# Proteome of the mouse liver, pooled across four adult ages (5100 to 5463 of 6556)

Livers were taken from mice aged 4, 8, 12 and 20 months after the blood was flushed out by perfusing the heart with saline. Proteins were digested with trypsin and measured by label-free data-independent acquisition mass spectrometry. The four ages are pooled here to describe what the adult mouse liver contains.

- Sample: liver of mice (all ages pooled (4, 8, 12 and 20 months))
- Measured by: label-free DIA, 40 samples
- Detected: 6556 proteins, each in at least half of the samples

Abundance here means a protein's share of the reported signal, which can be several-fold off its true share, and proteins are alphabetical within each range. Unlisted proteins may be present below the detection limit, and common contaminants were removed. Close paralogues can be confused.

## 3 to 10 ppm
- 1700025G04Rik
- 5730455P16Rik
- Aars2
- Abca1
- Agap3
- Akt1
- Ankrd54
- Apbb1ip
- Apc
- Apom
- Arfgef1
- Aspa
- Atxn1l
- Cacfd1
- Cacul1
- Calcrl
- Camk1
- Casp9
- Cd151
- Cd48
- Chid1
- Copz2
- Coq8b
- Cox6a2
- Crls1
- Crnkl1
- Crocc
- Daam1
- Dbp
- Dgcr8
- Dio1
- Elf1
- Ercc5
- Ess2
- Exosc9
- Fbxo21
- Fnta
- Gabpb2
- Gbp2
- Gga3
- Glcci1
- Gpsm2
- Gstp3
- Hmbox1
- Igfals
- Igkv12-44
- Igkv9-120
- Ing1
- Itpkb
- Jmy
- Kif1b
- Lamc1
- Lgalsl
- Lrch1
- Ltbr
- Ly6c2
- Ly75
- Mast3
- Mettl3
- Myo9b
- Ncoa3
- Nfatc3
- Nfkb1
- Noc2l
- Nop2
- Ntmt1
- Nxf1
- Pard3b
- Patj
- Phldb1
- Pik3r4
- Plac8
- Plcg1
- Ppp1r37
- Prpf4
- Ptpn18
- Ptpn21
- Glutaredoxin-like protein C5orf63 homolog (Q9CWB7)
- Uncharacterized protein C11orf52 homolog (Q9D8L0)
- Rab4b
- Rbm22
- Rnf7
- Rps6ka1
- Rras2
- Saraf
- Scnm1
- Sh3pxd2a
- Slc25a46
- Slc35a4
- Slc35b1
- Slc35f6
- Slc4a1ap
- Sowahb
- St6gal1
- Stxbp6
- Tanc2
- Tbcd
- Tent4b
- Tfpi
- Tfrc
- Tmem41a
- Trmt1
- Usp46/Usp12
- Utp3
- Zbtb7b
- Znfx1
- Zscan26
- Zzef1

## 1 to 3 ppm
- Ablim3
- Acot11
- Afg1l
- Ahsa2
- Arih2
- Armc10
- Armt1
- Arnt
- Ate1
- Atn1
- Bag2
- Bpgm
- Bptf
- Brat1
- Bysl
- Ccl9
- Ccnt2
- Cct6b
- Cdc37l1
- Cdc42ep2
- Cfap36
- Chd3
- Chmp7
- Chuk
- Clec12a
- Cnp
- Cnrip1
- Cog4
- Col7a1
- Commd2
- Coq10b
- Coq4
- Cpd
- Cpsf2
- Cst3
- Cstf1
- Ctdspl2
- Cuedc2
- Cyria
- Dapk1
- Dbr1
- Dcp1a
- Dennd10
- Dhrs13
- Dipk2a
- Dmac2
- Dnlz
- Dock2
- Dus3l
- Dxo
- E2f4
- Eepd1
- Eif2d
- Enoph1
- Epm2aip1
- Evi2b
- Exoc2
- Fam104a
- Fam8a1
- Fbn1
- Fbxl20
- Fchsd2
- Fgl1
- Flnc
- Foxj2
- Frmd4b
- Frs2
- Fsaf1
- Galnt2
- Ganc
- Gbp9
- Gkap1
- Gla
- Gm45062
- Gmfg
- Gnpat
- Golph3l
- Gpat4
- Grhl2
- Grk2
- Grwd1
- Gucy1b1
- H2ac4/H2ac6/H2ac7/…
- Haus6
- Haus7
- Hfe
- Hip1
- Hycc1
- Igf1
- Igfbp3
- Ighv6-6
- Igkv14-111
- Igsf5
- Il1rap
- Ints1
- Ints11
- Ipo11
- Ipo4
- Itih3
- Jund
- Kdf1
- Kin
- Klf15
- Klf3
- Kmt2b
- Lars2
- Lclat1
- Lig1
- Lin37
- Lin52
- Lrch3
- Lrrc40
- Ltn1
- Lto1
- Map3k7
- Marchf6
- Mblac1
- Mcl1
- Mef2d
- Mettl16
- Mettl9
- Mical1
- Micall1
- Micall2
- Mindy2
- Mmrn2
- Mpeg1
- Mrtfa
- Mrto4
- Mtcl3
- Mturn
- Mycbp2
- Myd88
- Myh4
- Myl6b
- Mzt2
- Nat10
- Nek1
- Neo1
- Nfkbib
- Nhsl1
- Niban2
- Nkap
- Nt5dc1
- Nup107
- Nup160
- Osbpl2
- Pagr1a
- Pald1
- Paxip1
- Pcmtd2
- Pdcd2
- Pde2a
- Phactr2
- Pik3c3
- Pip4k2c
- Pknox1
- Plekho1
- Plscr2
- Pogz
- Polr1h
- Polr2b
- Ppp1r8
- Ppp2r2d
- Ptgis
- Pycard
- Pyhin1
- UPF0488 protein C8orf33 homolog (Q3U6N9)
- UPF0729 protein C18orf32 homolog (Q91WE4)
- Rab24
- Rab3ip
- Rapgef4
- Rc3h1
- Rdh13
- Reck
- Rexo1
- Rif1
- Rlim
- Rnf20
- Rock2
- Rptor
- Rrp12
- Rsrp1
- Rtf2
- Saa2
- Samd4b
- Sbf1
- Sdf2
- Septin4
- Serpinf1
- She
- Shq1
- Siglec12
- Sipa1l3
- Slc25a32
- Slc38a10
- Slc39a10
- Smarca4
- Smarcad1
- Smarcd2
- Smtn
- Snx24
- Snx7
- Spry4
- Srd5a3
- Srfbp1
- Srpk1
- St3gal4
- St3gal5
- Stard4
- Stk10
- Stk38
- Stx18
- Sult1c2
- Syne2
- Tanc1
- Tapbpl
- Tbc1d14
- Tdrd7
- Tefm
- Tep1
- Tex10
- Tjap1
- Tmcc2
- Tmem126b
- Tmem201
- Tmprss6
- Tnfrsf1b
- Tnrc6c
- Tpbgl
- Trim44
- Tsc2
- Ttf1
- Tubg1
- Ubtd2
- Usp25
- Usp36
- Vamp7
- Vars2
- Vipas39
- Vps33a
- Vrk1
- Vwc2
- Wdr20
- Wdr26
- Wdr45
- Wdr53
- Xpo5
- Yaf2
- Yipf3
- Zbtb7a
- Zc3hav1
- Zeb1
- Zfp36l2
- Zgpat
- Znf24